# Proteome of small intestine from control mice in an ovalbumin allergy and anaphylaxis model [1-342 of 6852]

Small intestine was taken from untreated control mice in a study of ovalbumin-induced allergy and anaphylaxis. The study tests whether nicotinamide mononucleotide (NMN), a precursor of the coenzyme NAD+, protects organs from allergic tissue injury. These animals were neither sensitized nor given NMN and serve as the healthy baseline.

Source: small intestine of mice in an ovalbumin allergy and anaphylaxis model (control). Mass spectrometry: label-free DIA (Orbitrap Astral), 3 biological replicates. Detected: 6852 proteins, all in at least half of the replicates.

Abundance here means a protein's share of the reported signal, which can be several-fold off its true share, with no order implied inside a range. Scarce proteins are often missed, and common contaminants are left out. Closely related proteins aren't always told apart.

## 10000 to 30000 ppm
Actg1, Actin, cytoplasmic 2
H2az1/H2az2, Histone H2A.Z

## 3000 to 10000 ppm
Actb, Actin, cytoplasmic 1
Actg2, Actin, gamma-enteric smooth muscle
Actn4, Alpha-actinin-4
Agr2, Anterior gradient protein 2 homolog
Alb, Albumin
Aldob, Fructose-bisphosphate aldolase B
Calm1/Calm2/Calm3, Calmodulin-1
Ckmt1, Creatine kinase U-type, mitochondrial
Defa20, Alpha-defensin 20
Defa22, Alpha-defensin 22
Eef1a1, Elongation factor 1-alpha 1
Fabp1, Fatty acid-binding protein, liver
Fabp2, Fatty acid-binding protein, intestinal
H1-2, Histone H1.2
H1-4, Histone H1.4
H2ac4/H2ac6/H2ac7/…, Histone H2A type 1-B
H2bc7/H2bc14/H2bc3/…, Histone H2B type 1-F/J/L
H3c1/H3c2, Histone H3.1
H4c1, Histone H4
Hbb-b1, Hemoglobin subunit beta-1
Hsp90ab1, Heat shock protein HSP 90-beta
Hspa8, Heat shock cognate 71 kDa protein
Krt19, Keratin, type I cytoskeletal 19
Krt8, Keratin, type II cytoskeletal 8
Ldha, L-lactate dehydrogenase A chain
Lgals2, Galectin-2
Lgals4, Galectin-4
Mdh1, Malate dehydrogenase, cytoplasmic
Mdh2, Malate dehydrogenase, mitochondrial
Nme2, Nucleoside diphosphate kinase B
P4hb, Protein disulfide-isomerase
Pdia3, Protein disulfide-isomerase A3
Pfn1, Profilin-1
Ppia, Peptidyl-prolyl cis-trans isomerase A
Prdx1, Peroxiredoxin-1
Rps27a, Ubiquitin-ribosomal protein eS31 fusion protein
Rps3, Small ribosomal subunit protein uS3
Slc25a5, ADP/ATP translocase 2
Tagln, Transgelin
Tpm1, Tropomyosin alpha-1 chain
Tuba1c, Tubulin alpha-1C chain
Txn, Thioredoxin
Ywhae, 14-3-3 protein epsilon

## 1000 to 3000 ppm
Aco2, Aconitate hydratase, mitochondrial
Actr3, Actin-related protein 3
Aldh1b1, Aldehyde dehydrogenase X, mitochondrial
Aldoa, Fructose-bisphosphate aldolase A
Anpep, Aminopeptidase N
Anxa2, Annexin A2
Anxa4, Annexin A4
Anxa6, Annexin A6
Arf5, ADP-ribosylation factor 5
Arhgdia, Rho GDP-dissociation inhibitor 1
Atp1a1, Sodium/potassium-transporting ATPase subunit alpha-1
Atp1b1, Sodium/potassium-transporting ATPase subunit beta-1
Atp5f1a, ATP synthase F(1) complex subunit alpha, mitochondrial
Atp5f1b, ATP synthase F(1) complex catalytic subunit beta, mitochondrial
Atp5me, ATP synthase F(0) complex subunit e, mitochondrial
Atp5mf, ATP synthase F(0) complex subunit f, mitochondrial
Calr, Calreticulin
Canx, Calnexin
Cdh17, Cadherin-17
Cfl1, Cofilin-1
Ckb, Creatine kinase B-type
Cndp2, Cytosolic non-specific dipeptidase
Cnn1, Calponin-1
Cox4i1, Cytochrome c oxidase subunit 4 isoform 1, mitochondrial
Cox5a, Cytochrome c oxidase subunit 5A, mitochondrial
Cox5b, Cytochrome c oxidase subunit 5B, mitochondrial
Cox6b1, Cytochrome c oxidase subunit 6B1
Cs, Citrate synthase, mitochondrial
Cycs, Cytochrome c, somatic
Dbi, Acyl-CoA-binding protein
Defa2, Alpha-defensin 2
Des, Desmin
Dnttip2, Deoxynucleotidyltransferase terminal-interacting protein 2
Dstn, Destrin
Eef2, Elongation factor 2
Eif5a, Eukaryotic translation initiation factor 5A-1
Eno1, Alpha-enolase
Epcam, Epithelial cell adhesion molecule
Ezr, Ezrin
Fabp6, Gastrotropin
Flna, Filamin-A
Gapdh, Glyceraldehyde-3-phosphate dehydrogenase
Gsto1, Glutathione S-transferase omega-1
Hba, Hemoglobin subunit alpha
Herc2, E3 ubiquitin-protein ligase HERC2
Hmgb2, High mobility group protein B2
Hnrnpa2b1, Heterogeneous nuclear ribonucleoproteins A2/B1
Hnrnpk, Heterogeneous nuclear ribonucleoprotein K
Hsp90b1, Endoplasmin
Hspa5, Endoplasmic reticulum chaperone BiP
Idh1, Isocitrate dehydrogenase [NADP] cytoplasmic
Ifi204, Interferon-activable protein 204
Jchain, Immunoglobulin J chain
Krt20, Keratin, type I cytoskeletal 20
Lyz1, Lysozyme C-1
Maoa, Amine oxidase [flavin-containing] A
Mtco2, Cytochrome c oxidase subunit 2
Mttp, Microsomal triglyceride transfer protein large subunit
Myh11, Myosin-11
Myl6, Myosin light polypeptide 6
Myl9, Myosin regulatory light polypeptide 9
Mylk, Myosin light chain kinase, smooth muscle
Oat, Ornithine aminotransferase, mitochondrial
P01878, Ig alpha chain C region
Pgam1, Phosphoglycerate mutase 1
Pgd, 6-phosphogluconate dehydrogenase, decarboxylating
Pgk1, Phosphoglycerate kinase 1
Pkm, Pyruvate kinase PKM
Pls1, Plastin-1
Ppib, Peptidyl-prolyl cis-trans isomerase B
Prdx4, Peroxiredoxin-4
Prdx5, Peroxiredoxin-5, mitochondrial
Psap, Prosaposin
Psme1, Proteasome activator complex subunit 1
Rack1, Small ribosomal subunit protein RACK1
Rbp2, Retinol-binding protein 2
Rpl10a, Large ribosomal subunit protein uL1
Rpl13, Large ribosomal subunit protein eL13
Rpl13a, Large ribosomal subunit protein uL13
Rpl14, Large ribosomal subunit protein eL14
Rpl18, Large ribosomal subunit protein eL18
Rpl22, Large ribosomal subunit protein eL22
Rpl23a, Large ribosomal subunit protein uL23
Rpl27a, Large ribosomal subunit protein uL15
Rpl5, Large ribosomal subunit protein uL18
Rplp2, Large ribosomal subunit protein P2
Rps10, Small ribosomal subunit protein eS10
Rps14, Small ribosomal subunit protein uS11
Rps18, Small ribosomal subunit protein uS13
Rps2, Small ribosomal subunit protein uS5
Rps25, Small ribosomal subunit protein eS25
Rps28, Small ribosomal subunit protein eS28
Rps4x, Small ribosomal subunit protein eS4
Rps6, Small ribosomal subunit protein eS6
Rpsa, Small ribosomal subunit protein uS2
S100a10, Protein S100-A10
Slc25a3, Solute carrier family 25 member 3
Snd1, Staphylococcal nuclease domain-containing protein 1
Sod1, Superoxide dismutase [Cu-Zn]
Stat2, Signal transducer and activator of transcription 2
Synm, Synemin
Tagln2, Transgelin-2
Tkt, Transketolase
Tnpo3, Transportin-3
Tpi1, Triosephosphate isomerase
Tpm2, Tropomyosin beta chain
Tubb4b, Tubulin beta-4B chain
Uqcrc1, Cytochrome b-c1 complex subunit 1, mitochondrial
Uqcrc2, Cytochrome b-c1 complex subunit 2, mitochondrial
Vcp, Transitional endoplasmic reticulum ATPase
Vdac2, Non-selective voltage-gated ion channel VDAC2
Vil1, Villin-1
Vim, Vimentin
Ywhaz, 14-3-3 protein zeta/delta

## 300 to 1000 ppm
Acadm, Medium-chain specific acyl-CoA dehydrogenase, mitochondrial
Acat1, Acetyl-CoA acetyltransferase, mitochondrial
Acsl5, Long-chain-fatty-acid--CoA ligase 5
Acta1, Actin, alpha skeletal muscle
Actbl2, Beta-actin-like protein 2
Actr2, Actin-related protein 2
Ahcy, Adenosylhomocysteinase
Aldh18a1, Delta-1-pyrroline-5-carboxylate synthase
Aldh1a1, Aldehyde dehydrogenase 1A1
Aldh2, Aldehyde dehydrogenase, mitochondrial
Ang4, Angiogenin-4
Anxa13, Annexin A13
Anxa5, Annexin A5
Apoa1, Apolipoprotein A-I
Arg2, Arginase-2, mitochondrial
Arpc2, Actin-related protein 2/3 complex subunit 2
Arpc4, Actin-related protein 2/3 complex subunit 4
Arrb1, Beta-arrestin-1
Atic, Bifunctional purine biosynthesis protein ATIC
Atp5f1c, ATP synthase F(1) complex subunit gamma, mitochondrial
Atp5f1d, ATP synthase F(1) complex subunit delta, mitochondrial
Atp5if1, ATPase inhibitor, mitochondrial
Atp5pb, ATP synthase peripheral stalk subunit b, mitochondrial
Atp5pd, ATP synthase peripheral stalk subunit d, mitochondrial
Atp5pf, ATP synthase peripheral stalk subunit F6, mitochondrial
Bicd1, Protein bicaudal D homolog 1
Cap1, Adenylyl cyclase-associated protein 1
Capzb, F-actin-capping protein subunit beta
Cdc42, Cell division control protein 42 homolog
Cdc42bpg, Serine/threonine-protein kinase MRCK gamma
Cdh1, Cadherin-1
Ces2e, Pyrethroid hydrolase Ces2e
Clca1, Calcium-activated chloride channel regulator 1
Clrn3, Clarin-3
Cltc, Clathrin heavy chain 1
Col6a2, Collagen alpha-2(VI) chain
Cox6a1, Cytochrome c oxidase subunit 6A1, mitochondrial
Cox6c, Cytochrome c oxidase subunit 6C
Cps1, Carbamoyl-phosphate synthase [ammonia], mitochondrial
Crip1, Cysteine-rich protein 1
Ctnnb1, Catenin beta-1
Ctsb, Cathepsin B
Cul1, Cullin-1
Cyb5a, Cytochrome b5
Cyb5r3, NADH-cytochrome b5 reductase 3
Cyc1, Cytochrome c1, heme protein, mitochondrial
Cyp3a13, Cytochrome P450 3A13
Dad1, Dolichyl-diphosphooligosaccharide--protein glycosyltransferase subunit DAD1
Ddi2, Protein DDI1 homolog 2
Defa29, Alpha-defensin 29
Dlst, Dihydrolipoyllysine-residue succinyltransferase component of 2-oxoglutarate dehydrogenase complex, mitochondrial
Drg2, Developmentally-regulated GTP-binding protein 2
Eef1g, Elongation factor 1-gamma
Eif4a1, Eukaryotic initiation factor 4A-I
Enpep, Glutamyl aminopeptidase
Epb41l3, Band 4.1-like protein 3
Esd, S-formylglutathione hydrolase
Etfa, Electron transfer flavoprotein subunit alpha, mitochondrial
Fabp4, Fatty acid-binding protein, adipocyte
Fbn1, Fibrillin-1
Fkbp1a, Peptidyl-prolyl cis-trans isomerase FKBP1A
Fn1, Fibronectin
Gda, Guanine deaminase
Gdi2, Rab GDP dissociation inhibitor beta
Glo1, Lactoylglutathione lyase
Glud1, Glutamate dehydrogenase 1, mitochondrial
Got2, Aspartate aminotransferase, mitochondrial
Gsr, Glutathione reductase, mitochondrial
Gstm1, Glutathione S-transferase Mu 1
Gstp1, Glutathione S-transferase P 1
H1-5, Histone H1.5
Hadh, Hydroxyacyl-coenzyme A dehydrogenase, mitochondrial
Hadha, Trifunctional enzyme subunit alpha, mitochondrial
Hadhb, Trifunctional enzyme subunit beta, mitochondrial
Hint1, Adenosine 5'-monophosphoramidase HINT1
Hnrnpa1, Heterogeneous nuclear ribonucleoprotein A1
Hnrnpa3, Heterogeneous nuclear ribonucleoprotein A3
Hnrnpu, Heterogeneous nuclear ribonucleoprotein U
Hpx, Hemopexin
Hspa9, Stress-70 protein, mitochondrial
Hspd1, 60 kDa heat shock protein, mitochondrial
Hspe1, 10 kDa heat shock protein, mitochondrial
Igkc, Immunoglobulin kappa constant
Lcp1, Plastin-2
Lum, Lumican
Me2, NAD-dependent malic enzyme, mitochondrial
Mgst1, Microsomal glutathione S-transferase 1
Mif, Macrophage migration inhibitory factor
Muc13, Mucin-13
Muc2, Mucin-2
Myh9, Myosin-9
Myl12b, Myosin regulatory light chain 12B
Naca, Nascent polypeptide-associated complex subunit alpha, muscle-specific form
Nans, N-acetylneuraminate-9-phosphate synthase
Ndufa13, NADH dehydrogenase [ubiquinone] 1 alpha subcomplex subunit 13
Ndufab1, Acyl carrier protein, mitochondrial
Nherf1, Na(+)/H(+) exchange regulatory cofactor NHE-RF1
Npm1, Nucleophosmin
Otc, Ornithine transcarbamylase, mitochondrial
Park7, Parkinson disease protein 7 homolog
Pdia4, Protein disulfide-isomerase A4
Pdia6, Protein disulfide-isomerase A6
Pdlim1, PDZ and LIM domain protein 1
Pebp1, Phosphatidylethanolamine-binding protein 1
Pepd, Xaa-Pro dipeptidase
Pgm5, Phosphoglucomutase-like protein 5
Pnp, Purine nucleoside phosphorylase
Ppa1, Inorganic pyrophosphatase
Ppp6r3, Serine/threonine-protein phosphatase 6 regulatory subunit 3
Prdx6, Peroxiredoxin-6
Psma1, Proteasome subunit alpha type-1
Psma7, Proteasome subunit alpha type-7
Psme2, Proteasome activator complex subunit 2
Ptges3, Prostaglandin E synthase 3
Pycard, Apoptosis-associated speck-like protein containing a CARD
Rac1, Ras-related C3 botulinum toxin substrate 1
Ran, GTP-binding nuclear protein Ran
Rpl10, Large ribosomal subunit protein uL16
Rpl11, Large ribosomal subunit protein uL5
Rpl15, Large ribosomal subunit protein eL15
Rpl17, Large ribosomal subunit protein uL22
Rpl18a, Large ribosomal subunit protein eL20
Rpl23, Large ribosomal subunit protein uL14
Rpl28, Large ribosomal subunit protein eL28
Rpl3, Large ribosomal subunit protein uL3
Rpl30, Large ribosomal subunit protein eL30
Rpl31, Large ribosomal subunit protein eL31
Rpl34, Large ribosomal subunit protein eL34
Rpl35a, Large ribosomal subunit protein eL33
Rpl36, Large ribosomal subunit protein eL36
Rpl4, Large ribosomal subunit protein uL4
Rpl6, Large ribosomal subunit protein eL6
Rpl7, Large ribosomal subunit protein uL30
Rpl7a, Large ribosomal subunit protein eL8
Rpl8, Large ribosomal subunit protein uL2
Rplp0, Large ribosomal subunit protein uL10
Rpn1, Dolichyl-diphosphooligosaccharide--protein glycosyltransferase subunit 1
Rpn2, Dolichyl-diphosphooligosaccharide--protein glycosyltransferase subunit 2
Rps11, Small ribosomal subunit protein uS17
Rps13, Small ribosomal subunit protein uS15
Rps15, Small ribosomal subunit protein uS19
Rps15a, Small ribosomal subunit protein uS8
Rps16, Small ribosomal subunit protein uS9
Rps17, Small ribosomal subunit protein eS17
Rps19, Small ribosomal subunit protein eS19
Rps20, Small ribosomal subunit protein uS10
Rps24, Small ribosomal subunit protein eS24
Rps26, Small ribosomal subunit protein eS26
Rps27l, Small ribosomal subunit protein eS27-like
Rps3a, Small ribosomal subunit protein eS1
Rps5, Small ribosomal subunit protein uS7
Rps7, Small ribosomal subunit protein eS7
Rps8, Small ribosomal subunit protein eS8
Rps9, Small ribosomal subunit protein uS4
Scin, Scinderin
Sdha, Succinate dehydrogenase [ubiquinone] flavoprotein subunit, mitochondrial
Sec16a, Protein transport protein Sec16A
Serpinb1a, Leukocyte elastase inhibitor A
Set, Protein SET
Sf3b3, Splicing factor 3B subunit 3
Slc25a4, ADP/ATP translocase 1
Sorbs2, Sorbin and SH3 domain-containing protein 2
Ssr1, Translocon-associated protein subunit alpha
Sypl1, Synaptophysin-like protein 1
Tf, Serotransferrin
Tinagl1, Tubulointerstitial nephritis antigen-like
Tkfc, Triokinase/FMN cyclase
Tmed4, Transmembrane emp24 domain-containing protein 4
Tpm3, Tropomyosin alpha-3 chain
Tpt1, Translationally-controlled tumor protein
Tspan8, Tetraspanin-8
Tuba4a, Tubulin alpha-4A chain
Tubb5, Tubulin beta-5 chain
Txndc17, Thioredoxin domain-containing protein 17
Uba1, Ubiquitin-like modifier-activating enzyme 1
Ube2d3/Ube2d2, Ubiquitin-conjugating enzyme E2 D3
Uqcrfs1, Cytochrome b-c1 complex subunit Rieske, mitochondrial
Uqcrh, Cytochrome b-c1 complex subunit 6, mitochondrial
Ush1c, Harmonin
Vdac1, Non-selective voltage-gated ion channel VDAC1
Vwf, von Willebrand factor
Xpnpep1, Xaa-Pro aminopeptidase 1
Zg16, Zymogen granule membrane protein 16

The tissue is whole intestinal wall. Alongside histones and cytoskeletal proteins, absorptive enterocyte proteins (the fatty acid-binding proteins Fabp1 and Fabp2, galectins 2 and 4, keratins 8 and 19) rank near the top, as do Paneth cell alpha-defensins and the smooth-muscle proteins enteric gamma-actin and transgelin from the muscle layers. Haemoglobin and albumin reflect blood held in the tissue.